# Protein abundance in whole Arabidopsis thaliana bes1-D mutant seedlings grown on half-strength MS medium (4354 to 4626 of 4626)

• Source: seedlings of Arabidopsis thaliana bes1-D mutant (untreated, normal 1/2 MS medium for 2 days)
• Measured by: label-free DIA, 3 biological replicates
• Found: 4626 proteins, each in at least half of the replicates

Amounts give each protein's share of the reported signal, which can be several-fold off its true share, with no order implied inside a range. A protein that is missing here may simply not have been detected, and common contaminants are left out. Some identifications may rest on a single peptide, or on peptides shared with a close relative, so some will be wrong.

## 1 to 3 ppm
• 4CLL5 – Peroxisomal OPC-8:0-CoA ligase 1
• ABA2 – Xanthoxin dehydrogenase
• AGD12 – ADP-ribosylation factor GTPase-activating protein AGD12
• AGD8 – Probable ADP-ribosylation factor GTPase-activating protein AGD8
• AHL14 – AT-hook motif nuclear-localized protein 14
• AIR3 – Subtilisin-like protease SBT5.3
• AMP1 – Probable glutamate carboxypeptidase AMP1
• APUM24 – Pumilio homolog 24
• APY1 – Apyrase 1
• ARAC5 – Rac-like GTP-binding protein ARAC5
• ARASP2 – Probable membrane metalloprotease ARASP2, chloroplastic
• ASHR2 – Histone-lysine N-methyltransferase ASHR2
• At1g01920 – SET domain-containing protein
• At1g04680 – Probable pectate lyase 1
• At1g05350 – Ubiquitin-like modifier-activating enzyme 5
• At1g06620 – 1-aminocyclopropane-1-carboxylate oxidase homolog 1
• At1g18610 – Galactose oxidase/kelch repeat superfamily protein
• At1g19690 – At1g19690
• At1g20050 – Probable 3-beta-hydroxysteroid-Delta(8),Delta(7)-isomerase
• At1g20970 – Calponin-like domain protein
• At1g22660 – Polynucleotide adenylyltransferase family protein
• At1g34200 – At1g34200/F23M19.12
• AT1G45688.1
• At1g60620 – DNA-directed RNA polymerases I and III subunit RPAC1
• AT1G61990.1
• At1g63810 – Nucleolar protein
• At1g67360 – REF/SRPP-like protein At1g67360
• At1g67950 – RRM domain-containing protein
• At1g71350 – At1g71350
• At1g80270 – Pentatricopeptide repeat-containing protein At1g80270, mitochondrial
• At2g01410 – NHL domain-containing protein
• AT2G04039.1
• At2g13440 – Glucose-inhibited division family A protein
• At2g18630 – UPF0496 protein At2g18630
• At2g18940 – Pentatricopeptide repeat-containing protein At2g18940, chloroplastic
• At2g20060 – Large ribosomal subunit protein uL4m
• At2g27140 – At2g27140
• At2g40280 – Probable methyltransferase PMT23
• AT2G40316.1
• At2g43235 – Phosphoribosylformylglycinamidine synthase
• At2g44050 – 6,7-dimethyl-8-ribityllumazine synthase, chloroplastic
• At2g44510 – Protein BCCIP homolog
• At2g44525 – NADH dehydrogenase [ubiquinone] 1 alpha subcomplex assembly factor 3
• At2g46260 – BTB/POZ domain-containing protein At2g46260
• At3g03560 – Uncharacterized protein
• At3g04950 – SEC-C motif protein
• AT3G10630 – Glycosyltransferase
• At3g13224 – Uncharacterized protein At3g13224
• At3g13410 – 2-C-methyl-D-erythritol 4-phosphate cytidylyltransferase
• At3g13560 – Glucan endo-1,3-beta-glucosidase 4
• At3g18270 – Dipeptide epimerase
• At3g19120 – AT3g19120/MVI11_3
• At3g20240 – Probable mitochondrial adenine nucleotide transporter BTL1
• At3g20800 – Cell differentiation protein RCD1 homolog
• At3g23900 – RNA recognition motif (RRM)-containing protein
• At3g28220 – AT3g28220/T19D11_3
• At3g28720 – (thale cress) hypothetical protein
• At3g47610 – (thale cress) hypothetical protein
• At3g51580 – (thale cress) hypothetical protein
• At3g52390 – At3g52390
• At3g52640/At3g52650 – Nicastrin
• At3g53800 – TOG domain-containing protein
• At3g58760 – Integrin-linked protein kinase family
• At3g60810 – (thale cress) hypothetical protein
• At3g62240 – Putative zinc-finger protein
• At4g01700 – Glycoside hydrolase family 19 catalytic domain-containing protein
• At4g02480 – Uncharacterized protein At4g02480
• At4g11160 – Translation initiation factor IF-2, mitochondrial
• At4g12130 – Putative transferase At4g12130, mitochondrial
• At4g13730 – Ypt/Rab-GAP domain of gyp1p superfamily protein
• AT4G14420.1
• At4g24880 – Snurportin-1
• At4g25290 – DNA photolyase
• At4g27270 – Probable NAD(P)H dehydrogenase (quinone) FQR1-like 1
• At4g29440 – Uncharacterized protein AT4g29440
• At4g33945 – Armadillo repeat-containing protein 6
• At4g38550 – Phospholipase-like protein (PEARLI 4) family protein
• At4g38890 – tRNA-dihydrouridine(47) synthase [NAD(P)(+)]-like
• At5g04520 – 3-oxoacyl-[acyl-carrier-protein] synthase-like protein
• At5g07900 – (thale cress) hypothetical protein
• At5g11240 – Uncharacterized protein At5g11240
• At5g13200 – GEM-like protein 5
• At5g14120 – (thale cress) hypothetical protein
• At5g14170 – SWI/SNF complex component SNF12 homolog
• At5g16210 – AT5g16210/T21H19_130
• At5g23390 – AT5g23390/T32G24_2
• At5g25770 – Alpha/beta-Hydrolases superfamily protein
• At5g27330 – (thale cress) hypothetical protein
• At5g38020 – At5g38020
• AT5G50580.1
• At5g50840 – Alpha-taxilin-like protein
• At5g57040 – VOC domain-containing protein
• At5g58030 – Trafficking protein particle complex subunit
• At5g61970 – Signal recognition particle subunit SRP68
• At5g64400 – (thale cress) hypothetical protein
• ATG7 – Ubiquitin-like modifier-activating enzyme atg7
• AUG7 – AUGMIN subunit 7
• BAG3 – BAG family molecular chaperone regulator 3
• BCB – Blue copper protein
• BGLU42 – Beta-glucosidase 42
• BUB3.1 – Mitotic checkpoint protein BUB3.1
• C50 – Chaperone protein dnaJ 50
• CALS12 – Callose synthase 12
• CAMTA3 – Calmodulin-binding transcription activator 3
• CBSDUFCH1 – Putative DUF21 domain-containing protein At3g13070, chloroplastic
• CHR23 – Probable ATP-dependent DNA helicase CHR23
• CID12 – Polyadenylate-binding protein-interacting protein 12
• CML26 – Probable calcium-binding protein CML26
• COG8 – Conserved oligomeric Golgi complex subunit 8
• COP1 – E3 ubiquitin-protein ligase COP1
• CPK32 – Calcium-dependent protein kinase 32
• CPL1 – RNA polymerase II C-terminal domain phosphatase-like 1
• CUT1 – 3-ketoacyl-CoA synthase 6
• CXE5 – Probable carboxylesterase 5
• CYP71B23 – Cytochrome P450 71B23
• CYP71B35 – Cytochrome P450 71B35
• CYP75B1 – Flavonoid 3'-monooxygenase
• DCP5 – Protein decapping 5
• DCR – BAHD acyltransferase DCR
• DDB1B – DNA damage-binding protein 1b
• DGK5 – Diacylglycerol kinase 5
• DGK7 – Diacylglycerol kinase 7
• EIF4B3 – Eukaryotic translation initiation factor 4B3
• EMB2001 – GTP-binding protein At2g22870
• EMB506 – Ankyrin repeat domain-containing protein EMB506, chloroplastic
• EREL1 – PX domain-containing protein EREL1
• ERF1-1 – Eukaryotic peptide chain release factor subunit 1-1
• EXO70B2 – Exocyst complex component EXO70B2
• EXO84B – Exocyst complex component EXO84B
• EXPA13 – Expansin-A13
• FAD2 – Delta(12)-fatty-acid desaturase
• FLA2 – Fasciclin-like arabinogalactan protein 2
• FLOT1 – Flotillin-like protein 1
• FTSHI5 – Probable inactive ATP-dependent zinc metalloprotease FTSHI 5, chloroplastic
• GASA1 – Gibberellin-regulated protein 1
• GFA2 – Chaperone protein dnaJ GFA2, mitochondrial
• GLX2-2 – Hydroxyacylglutathione hydrolase cytoplasmic
• GNTI – Alpha-1,3-mannosyl-glycoprotein 2-beta-N-acetylglucosaminyltransferase
• GSTU26 – Glutathione S-transferase U26
• GTS1 – WD repeat-containing protein GTS1
• HDA9 – Histone deacetylase 9
• HRD3A – ERAD-associated E3 ubiquitin-protein ligase component HRD3A
• HST1 – Protein HASTY 1
• ICMEL1 – Probable isoprenylcysteine alpha-carbonyl methylesterase ICMEL1
• IREH1 – Probable serine/threonine protein kinase IREH1
• JMJ21 – Lysine-specific demethylase JMJ21
• KEA3 – K(+) efflux antiporter 3, chloroplastic
• KINUA – Kinesin-like protein KIN-UA
• LA2 – La protein 2
• LARP1C – La-related protein 1C
• LCB2b – Long chain base biosynthesis protein 2b
• LECRK41 – L-type lectin-domain containing receptor kinase IV.1
• LOG8 – Cytokinin riboside 5'-monophosphate phosphoribohydrolase LOG8
• MAP3KE2 – MAP3K epsilon protein kinase 2
• MCM6 – DNA replication licensing factor MCM6
• MES1 – Methylesterase 1
• MFL1 – Protein MITOFERRINLIKE 1, chloroplastic
• MSI3 – WD-40 repeat-containing protein MSI3
• MTERF5 – Transcription termination factor MTERF5, chloroplastic
• MTN1 – 5'-methylthioadenosine nucleosidase
• NPF5.11 – Protein NRT1/ PTR FAMILY 5.11
• NPSN11 – Novel plant SNARE 11
• PAH2 – Phosphatidate phosphatase PAH2
• PATROL1 – Protein unc-13 homolog
• PGL4 – Probable 6-phosphogluconolactonase 4
• PGL5 – Probable 6-phosphogluconolactonase 5
• PNM1 – Small ribosomal subunit protein mL104 (rPPR9)
• PRN2 – Pirin-like protein 2
• PRORP1 – Proteinaceous RNase P 1, chloroplastic/mitochondrial
• PRORP3 – Proteinaceous RNase P 3
• RABA1D – Ras-related protein RABA1d
• RGLG2 – E3 ubiquitin-protein ligase RGLG2
• RH28 – DEAD-box ATP-dependent RNA helicase 28
• RH29 – Putative DEAD-box ATP-dependent RNA helicase 29
• RH32 – DEAD-box ATP-dependent RNA helicase 32
• RH46 – DEAD-box ATP-dependent RNA helicase 46
• RNL – tRNA ligase 1
• RUG3 – RCC1 domain-containing protein RUG3, mitochondrial
• SAC9 – Probable phosphoinositide phosphatase SAC9
• SAL3 – Probable 3'(2'),5'-bisphosphate nucleotidase 3
• SCYL2B – SCY1-like protein 2 B
• SEC15B – Exocyst complex component SEC15B
• SGR6 – Protein SHOOT GRAVITROPISM 6
• SPD1 – Protein SEEDLING PLASTID DEVELOPMENT 1
• SRC2 – Protein SRC2 homolog
• STIPL1 – Septin and tuftelin-interacting protein 1 homolog 1
• SWA2 – Protein SLOW WALKER 2
• TAF6 – Transcription initiation factor TFIID subunit 6
• TAP46 – PP2A regulatory subunit TAP46
• TDT – Tonoplast dicarboxylate transporter
• TEB – Protein TEEBE
• TFIIS – Transcription elongation factor TFIIS
• UGE3 – Bifunctional UDP-glucose 4-epimerase and UDP-xylose 4-epimerase 3
• UGP3 – UTP--glucose-1-phosphate uridylyltransferase 3, chloroplastic
• UGT72B1 – UDP-glycosyltransferase 72B1
• UGT89B1 – Flavonol 3-O-glucosyltransferase UGT89B1
• URH1 – Uridine nucleosidase 1
• URT1 – UTP:RNA uridylyltransferase 1
• VAMP711 – Vesicle-associated membrane protein 711
• VPS32.1 – Vacuolar protein sorting-associated protein 32 homolog 1
• VPS35B – Vacuolar protein sorting-associated protein 35B
• WCRKC2 – Thioredoxin-like 3-2, chloroplastic
• XTH16 – Probable xyloglucan endotransglucosylase/hydrolase protein 16
• XTH23 – Probable xyloglucan endotransglucosylase/hydrolase protein 23

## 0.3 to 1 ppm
• ABCB1 – ABC transporter B family member 1
• ALA3 – Phospholipid-transporting ATPase 3
• At1g03350 – BSD domain-containing protein
• At1g23120 – Polyketide cyclase/dehydrase and lipid transport superfamily protein
• At1g28600 – GDSL esterase/lipase At1g28600
• AT1G48620.1
• At1g50570 – At1g50570
• At1g55840 – At1g55840/F14J16_2
• At1g69250 – Uncharacterized protein
• At1g79390 – (thale cress) hypothetical protein
• At2g04690 – Pyridoxamine 5'-phosphate oxidase family protein
• At2g15860 – DUF7798 domain-containing protein
• At2g15900 – Sorting nexin-13
• At2g20020 – CRS2-associated factor 1, chloroplastic
• At2g39190 – ABC1 atypical kinase-like domain-containing protein
• AT3G11070.1
• At3g15590 – Pentatricopeptide repeat-containing protein At3g15590, mitochondrial
• At3g49725 – GTP-binding protein At3g49725, chloroplastic
• At3g62550 – Adenine nucleotide alpha hydrolases-like superfamily protein
• At4g25660 – At4g25660
• At5g12190 – Splicing factor 3B subunit 6-like protein
• At5g42770 – (thale cress) hypothetical protein
• At5g45160 – Protein ROOT HAIR DEFECTIVE 3 homolog 2
• AT5G52210.1
• At5g53330 – (thale cress) hypothetical protein
• At5g55530 – (thale cress) hypothetical protein
• At5g56730 – Zinc protease PQQL-like
• At5g67490 – Succinate dehydrogenase assembly factor 4, mitochondrial
• ATJ15 – Chaperone protein dnaJ 15
• BGLU8 – Beta-glucosidase 8
• CALS9 – Callose synthase 9
• CAR7 – Protein C2-DOMAIN ABA-RELATED 7
• CDKB1-1 – Cyclin-dependent kinase B1-1
• CRB – 12S seed storage protein CRB
• CRK22 – Cysteine-rich receptor-like protein kinase 22
• CuAOgamma2 – Amine oxidase [copper-containing] gamma 2
• CYSD1 – Bifunctional L-3-cyanoalanine synthase/cysteine synthase D1
• DBR1 – Lariat debranching enzyme
• EIF4B1 – Eukaryotic translation initiation factor 4B1
• EX2 – Protein EXECUTER 2, chloroplastic
• FGT1 – Protein FORGETTER 1
• GMT1 – Glycosylinositol phosphorylceramide mannosyl transferase 1
• GSNAP – Gamma-soluble NSF attachment protein
• HY5 – Transcription factor HY5
• INDH – Iron-sulfur protein required for NADH dehydrogenase, mitochondrial
• MSRB3 – Peptide methionine sulfoxide reductase B3
• MUR4 – UDP-arabinose 4-epimerase 1
• NAP1 – Protein NAP1
• NAR1 – Protein NAR1
• NUP58 – Nuclear pore complex protein NUP58
• OFUT31 – O-fucosyltransferase 31
• PHOX4 – Protein PHOX4
• PME24 – Putative pectinesterase/pectinesterase inhibitor 24
• PSB28 – Photosystem II reaction center PSB28 protein, chloroplastic
• PXG3 – Probable peroxygenase 3
• SAE1A – SUMO-activating enzyme subunit 1A
• SARD4 – Protein SAR DEFICIENT 4
• SBE3 – 1,4-alpha-glucan-branching enzyme 3, chloroplastic/amyloplastic
• SURF1 – Surfeit locus protein 1
• SYCO – Cysteine--tRNA ligase, chloroplastic/mitochondrial
• TFCE – Tubulin-folding cofactor E
• TOL2 – TOM1-like protein 2
• TOR1 – Microtubule-associated protein TORTIFOLIA1
• VAR3 – Zinc finger protein VAR3, chloroplastic

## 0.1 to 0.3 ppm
• At2g44580 – Zinc ion binding protein
• FPA – Flowering time control protein FPA
• JAL42 – Jacalin-related lectin 42
• PFK2 – ATP-dependent 6-phosphofructokinase 2

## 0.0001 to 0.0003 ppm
• PDE338 – Protein PIGMENT DEFECTIVE 338, chloroplastic